ARPC4, actin related protein 2/3 complex, subunit 4, 20kDa in Equus caballus

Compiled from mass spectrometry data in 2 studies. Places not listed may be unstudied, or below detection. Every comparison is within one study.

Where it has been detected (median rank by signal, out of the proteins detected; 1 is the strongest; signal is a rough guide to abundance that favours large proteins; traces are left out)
  dental pulp [#330 of 880 (1 study)]
  right atrium [#1300 of 4800 (1 study)]
  left atrium [#1300 of 4500 (1 study)]
  right ventricle [#1600 of 4600 (1 study)]
  left ventricle [#1900 of 4500 (1 study)]